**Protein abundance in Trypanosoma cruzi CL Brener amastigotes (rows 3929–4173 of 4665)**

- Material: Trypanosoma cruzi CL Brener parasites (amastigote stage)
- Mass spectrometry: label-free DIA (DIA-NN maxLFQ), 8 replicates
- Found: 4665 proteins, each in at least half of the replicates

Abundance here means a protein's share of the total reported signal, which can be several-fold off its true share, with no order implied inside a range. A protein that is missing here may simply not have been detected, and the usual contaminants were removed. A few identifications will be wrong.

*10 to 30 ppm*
gene_name,protein_name
ALP1,"Actin, putative"
Tc00.1047053402863.9,"Dynein heavy chain, putative"
Tc00.1047053407477.20,inosine/xanthosine triphosphatase
Tc00.1047053410243.10,Uncharacterized protein
Tc00.1047053494675.10,"Fatty acyl CoA synthetase 2, putative"
Tc00.1047053503449.20,Copper homeostasis protein cutC homolog
Tc00.1047053503487.40,Uncharacterized protein
Tc00.1047053503583.20,Uncharacterized protein
Tc00.1047053503583.50,Centrosomal protein of 19 kDa
Tc00.1047053503613.40,4a-hydroxytetrahydrobiopterin dehydratase
Tc00.1047053503635.50,Sperm-tail PG-rich repeat
Tc00.1047053503637.20,Cullin neddylation domain-containing protein
Tc00.1047053503647.9,HECT domain-containing protein
Tc00.1047053503703.70,Uncharacterized protein
Tc00.1047053503733.70,Phosphoacetylglucosamine mutase
Tc00.1047053503735.10,Uncharacterized protein
Tc00.1047053503735.40,Uncharacterized protein
Tc00.1047053503751.10,Uncharacterized protein
Tc00.1047053503847.20,"Myosin heavy chain, putative"
Tc00.1047053503855.60,Tetratricopeptide repeat
Tc00.1047053503879.60,TAP42-like family
Tc00.1047053503887.60,"Glycerolphosphate mutase, putative"
Tc00.1047053503917.28,Repressor activator protein 1
Tc00.1047053503919.10,"Spliced leader RNA PSE-promoter transcription factor, putative"
Tc00.1047053503931.30,Protein dpy-30 homolog
Tc00.1047053503957.20,"Retrotransposon hot spot (RHS) protein, putative"
Tc00.1047053504021.80,Tim10-like domain-containing protein
Tc00.1047053504097.4,Uncharacterized protein
Tc00.1047053504103.40,Uncharacterized protein
Tc00.1047053504137.30,Uncharacterized protein
Tc00.1047053504141.20,Ribosomal protein L9 domain-containing protein
Tc00.1047053504149.40,"TatD related deoxyribonuclease, putative"
Tc00.1047053504151.69,SET domain-containing protein
Tc00.1047053504153.320,"Golgi reassembly stacking protein (GRASP homologue), putative"
Tc00.1047053504157.80,CCHC-type domain-containing protein
Tc00.1047053504171.50,Rab3-GAP regulatory subunit N-terminal domain-containing protein
Tc00.1047053504229.4,"Retrotransposon hot spot (RHS) protein, putative"
Tc00.1047053504243.30,CHAT domain-containing protein
Tc00.1047053504741.160,"Ribosomal protein L11, putative"
Tc00.1047053505171.10,Phospholipid-transporting ATPase
Tc00.1047053505373.10,"Retrotransposon hot spot (RHS) protein, putative"
Tc00.1047053505843.30,DNA repair protein Rad9
Tc00.1047053505939.80,Uncharacterized protein
Tc00.1047053505999.110,Uncharacterized protein
Tc00.1047053506147.220,Uncharacterized protein
Tc00.1047053506195.230,FAD/NAD(P)-binding domain-containing protein
Tc00.1047053506195.90,"Adenylate kinase, putative"
Tc00.1047053506201.170,Flagellar attachment zone protein 1
Tc00.1047053506203.110,EF-hand domain-containing protein
Tc00.1047053506211.100,"Sarcoplasmic reticulum glycoprotein, putative"
Tc00.1047053506213.40,Leucine-rich repeat protein (LRRP)
Tc00.1047053506227.140,Uncharacterized protein
Tc00.1047053506289.74,"Chaperone DnaJ protein, putative"
Tc00.1047053506355.70,Uncharacterized protein
Tc00.1047053506357.80,PDZ domain-containing protein
Tc00.1047053506363.140,Uncharacterized protein
Tc00.1047053506435.120,RNA helicase
Tc00.1047053506435.130,Uncharacterized protein
Tc00.1047053506435.134,Enriched in surface-labeled proteome protein 11
Tc00.1047053506435.150,Uncharacterized protein
Tc00.1047053506435.280,Uncharacterized protein
Tc00.1047053506457.70,Transmembrane protein
Tc00.1047053506467.10,Uncharacterized protein
Tc00.1047053506469.110,Uncharacterized protein
Tc00.1047053506513.180,Uncharacterized protein
Tc00.1047053506529.14,SET domain-containing protein
Tc00.1047053506561.10,"Helicase-like protein, putative"
Tc00.1047053506579.70,Uncharacterized protein
Tc00.1047053506579.90,Uncharacterized protein
Tc00.1047053506583.10,"Small nuclear ribonucleoprotein, putative"
Tc00.1047053506659.10,"Immunodominant antigen, putative"
Tc00.1047053506679.170,Clu domain-containing protein
Tc00.1047053506679.200,Flagellar associated protein
Tc00.1047053506695.40,Right handed beta helix domain-containing protein
Tc00.1047053506733.20,"AMP deaminase, putative"
Tc00.1047053506737.20,"Protein kinase, putative"
Tc00.1047053506743.180,"Recombination initiation protein NBS1, putative"
Tc00.1047053506757.10,"Phospholipid:diacylglycerol acyltransferase, putative"
Tc00.1047053506821.150,Haloacid dehalogenase-like hydrolase
Tc00.1047053506825.160,Uncharacterized protein
Tc00.1047053506855.330,Golgin-84
Tc00.1047053506857.30,TFIIS N-terminal domain-containing protein
Tc00.1047053506863.40,Uncharacterized protein
Tc00.1047053506885.124,Phosphatidylinositol:ceramide inositolphosphotransferase
Tc00.1047053506893.70,Uncharacterized protein
Tc00.1047053506933.40,DNA replication licensing factor MCM2
Tc00.1047053506943.130,Uncharacterized protein
Tc00.1047053506945.359,"Damage-specific DNA binding protein, putative"
Tc00.1047053506947.60,ATP-dependent RNA helicase
Tc00.1047053506999.170,Uncharacterized protein
Tc00.1047053507029.10,Uncharacterized protein
Tc00.1047053507049.160,Uncharacterized protein
Tc00.1047053507063.30,Uncharacterized protein
Tc00.1047053507073.40,Uncharacterized protein
Tc00.1047053507093.240,Uncharacterized protein
Tc00.1047053507221.20,"Ribonuclease, putative"
Tc00.1047053507257.100,EF-hand domain-containing protein
Tc00.1047053507275.10,cyclin-dependent kinase
Tc00.1047053507395.10,TLC domain-containing protein
Tc00.1047053507521.110,"Pumilio/PUF RNA binding protein 5, putative"
Tc00.1047053507521.80,Transmembrane protein
Tc00.1047053507547.50,Uncharacterized protein
Tc00.1047053507609.10,Nuclear pore protein
Tc00.1047053507609.80,Importin N-terminal domain-containing protein
Tc00.1047053507615.110,ELMO domain-containing protein
Tc00.1047053507615.60,TLC domain-containing protein
Tc00.1047053507615.80,DUF4460 domain-containing protein
Tc00.1047053507625.150,Uncharacterized protein
Tc00.1047053507641.170,CCAAT-binding factor domain-containing protein
Tc00.1047053507641.50,Mucin-associated surface protein (MASP)
Tc00.1047053507645.20,Uncharacterized protein
Tc00.1047053507645.40,RING-type E3 ubiquitin transferase
Tc00.1047053507645.50,Uncharacterized protein
Tc00.1047053507709.140,Uncharacterized protein
Tc00.1047053507709.44,Guanine nucleotide-binding protein subunit beta-like protein
Tc00.1047053507711.60,Coiled-coil domain-containing protein 40
Tc00.1047053507795.100,Large ribosomal subunit protein uL3m
Tc00.1047053507795.20,Uncharacterized protein
Tc00.1047053507943.70,Uncharacterized protein
Tc00.1047053507951.260,"Signal peptide peptidase, putative"
Tc00.1047053507951.299,5-histidylcysteine sulfoxide synthase
Tc00.1047053507993.380,Signal recognition particle subunit SRP19
Tc00.1047053508153.860,Leucine-rich repeat protein (LRRP)
Tc00.1047053508205.39,Dynein light chain
Tc00.1047053508207.150,NAD-dependent protein deacetylase
Tc00.1047053508231.170,Rab-GAP TBC domain-containing protein
Tc00.1047053508317.30,Uncharacterized protein
Tc00.1047053508377.9,"Fucose kinase, putative"
Tc00.1047053508443.40,Uncharacterized protein
Tc00.1047053508445.80,Phosphatidylethanolamine-binding protein
Tc00.1047053508461.520,Anaphase-promoting complex subunit 2
Tc00.1047053508479.280,J domain-containing protein
Tc00.1047053508547.30,"Acyl-CoA dehydrogenase, mitochondrial, putative"
Tc00.1047053508589.30,"Retrotransposon hot spot (RHS) protein, putative"
Tc00.1047053508593.120,Uncharacterized protein
Tc00.1047053508689.30,PH-like domain-containing protein
Tc00.1047053508707.20,Rhodanese domain-containing protein
Tc00.1047053508707.30,SEC7 domain-containing protein
Tc00.1047053508711.49,Conserved oligomeric Golgi complex subunit 5
Tc00.1047053508723.59,Ubiquitin thioesterase OTU
Tc00.1047053508737.140,DNA-directed RNA polymerase III subunit RPC3
Tc00.1047053508737.50,H/ACA ribonucleoprotein complex subunit
Tc00.1047053508739.40,Uncharacterized protein
Tc00.1047053508799.100,Uncharacterized protein
Tc00.1047053508857.90,C2H2-type domain-containing protein
Tc00.1047053508881.30,JmjC domain-containing protein
Tc00.1047053508881.50,Uncharacterized protein
Tc00.1047053509003.40,"Calpain-like cysteine peptidase, putative"
Tc00.1047053509011.90,"Lipase, putative"
Tc00.1047053509013.19,"Calpain-like cysteine peptidase, putative"
Tc00.1047053509017.40,Uncharacterized protein
Tc00.1047053509033.60,Transmembrane protein
Tc00.1047053509047.30,Uncharacterized protein
Tc00.1047053509053.80,Autophagy protein ATG5 UblA domain-containing protein
Tc00.1047053509053.90,Uncharacterized protein
Tc00.1047053509099.10,"GTP-binding protein, putative"
Tc00.1047053509099.160,Dpy-30 motif containing protein
Tc00.1047053509103.39,"Dynein heavy chain, putative"
Tc00.1047053509151.40,"Inorganic polyphosphate/ATP-NAD kinase, putative"
Tc00.1047053509161.135,CHCH domain-containing protein
Tc00.1047053509179.20,Macro domain-containing protein
Tc00.1047053509213.100,3-ketoacyl-CoA reductase
Tc00.1047053509213.50,PRA1 family protein
Tc00.1047053509223.20,"Retrotransposon hot spot (RHS) protein, putative"
Tc00.1047053509317.109,ICAM-like surface protein
Tc00.1047053509537.50,Flagellar Member 1
Tc00.1047053509553.20,"ATP-dependent chaperone, putative"
Tc00.1047053509581.5,"Retrotransposon hot spot (RHS) protein, putative"
Tc00.1047053509637.27,NF-kappa-B-activating protein C-terminal domain-containing protein
Tc00.1047053509647.110,Uncharacterized protein
Tc00.1047053509647.130,OCRE domain-containing protein
Tc00.1047053509671.120,"rRNA processing protein, putative"
Tc00.1047053509695.40,Uncharacterized protein
Tc00.1047053509733.120,RanBP2-type domain-containing protein
Tc00.1047053509767.90,Pyridoxal phosphate homeostasis protein
Tc00.1047053509769.63,"Ran-binding protein, putative"
Tc00.1047053509859.20,Uncharacterized protein
Tc00.1047053509879.40,fumarate hydratase
Tc00.1047053509893.10,FERM domain-containing protein
Tc00.1047053509937.90,Regulatory subunit of protein kinase a-like protein
Tc00.1047053509965.350,HECT-type E3 ubiquitin transferase
Tc00.1047053509965.400,Uncharacterized protein
Tc00.1047053509967.160,"Epsilon tubulin, putative"
Tc00.1047053509995.29,Uncharacterized protein
Tc00.1047053510027.10,"GDP-mannose 4,6-dehydratase"
Tc00.1047053510057.20,GRAM domain-containing protein
Tc00.1047053510101.480,Uncharacterized protein
Tc00.1047053510121.150,"Protein kinase, putative"
Tc00.1047053510161.20,Uncharacterized protein
Tc00.1047053510257.20,PRA1 family protein
Tc00.1047053510299.30,Uncharacterized protein
Tc00.1047053510303.170,Leucine-rich repeat protein (LRRP)
Tc00.1047053510355.250,Uncharacterized protein
Tc00.1047053510421.70,TRF-Interacting Factor 2
Tc00.1047053510431.230,Uncharacterized protein
Tc00.1047053510431.240,Trichohyalin
Tc00.1047053510431.280,"RNA editing complex protein MP46, putative"
Tc00.1047053510517.70,Rapamycin-insensitive companion of TOR2
Tc00.1047053510531.30,BTB domain-containing protein
Tc00.1047053510609.30,Nucleolar GTP-binding protein 2
Tc00.1047053510611.79,DUF4139 domain-containing protein
Tc00.1047053510691.80,START domain-containing protein
Tc00.1047053510759.70,Uncharacterized protein
Tc00.1047053510877.50,"Mu-adaptin 3, putative"
Tc00.1047053510879.130,PNPLA domain-containing protein
Tc00.1047053510885.30,Uncharacterized protein
Tc00.1047053510901.100,DNA topoisomerase
Tc00.1047053510901.70,RNA-editing substrate-binding complex 7 protein domain-containing protein
Tc00.1047053510903.40,Uncharacterized protein
Tc00.1047053510943.110,Leucine-rich repeat protein (LRRP)
Tc00.1047053510945.40,SET domain-containing protein
Tc00.1047053510945.50,GPI transamidase component Tta1
Tc00.1047053510963.39,PUB domain-containing protein
Tc00.1047053510971.60,non-specific serine/threonine protein kinase
Tc00.1047053511041.50,"Flagellum transition zone component, putative"
Tc00.1047053511109.130,"Heterogeneous nuclear ribonucleoprotein H/F, putative"
Tc00.1047053511131.40,EF-hand domain-containing protein
Tc00.1047053511153.130,"DNA-direcetd RNA polymerase II, subunit 9, putative"
Tc00.1047053511211.100,Alpha-ketoglutarate-dependent dioxygenase AlkB-like domain-containing protein
Tc00.1047053511269.20,"Methyltransferase, putative"
Tc00.1047053511289.80,"Polyprenyl synthase, putative"
Tc00.1047053511299.70,Mitogen-activated protein kinase
Tc00.1047053511313.20,PCIF1 WW domain-containing protein
Tc00.1047053511367.210,"Ubiquitin-conjugating enzyme variant Kua homologue, putative"
Tc00.1047053511389.140,inosine/xanthosine triphosphatase
Tc00.1047053511425.40,Uncharacterized protein
Tc00.1047053511445.160,"Copper-transporting ATPase-like protein, putative"
Tc00.1047053511499.50,ubiquitinyl hydrolase 1
Tc00.1047053511511.120,SAM-dependent methyltransferase
Tc00.1047053511527.82,Uncharacterized protein
Tc00.1047053511531.20,Uncharacterized protein
Tc00.1047053511545.190,"GPI transamidase component Tta1, putative"
Tc00.1047053511585.50,EF-hand domain-containing protein
Tc00.1047053511621.140,Uncharacterized protein
Tc00.1047053511629.20,Uncharacterized protein
Tc00.1047053511647.10,Tetraspanin
Tc00.1047053511647.60,Translation initiation factor beta propellor-like domain-containing protein
Tc00.1047053511671.70,Glucosamine 6-phosphate N-acetyltransferase
Tc00.1047053511693.50,ATP-grasp domain-containing protein
Tc00.1047053511725.100,"Phosphatidylinositol-4-phosphate 5-kinase, putative"
Tc00.1047053511727.60,CLASP N-terminal domain-containing protein
Tc00.1047053511803.30,Methyltransferase type 11 domain-containing protein
Tc00.1047053511867.120,Uncharacterized protein
Tc00.1047053511867.80,Vacuolar iron transporter 1
Tc00.1047053511909.50,Thioredoxin-like fold domain-containing protein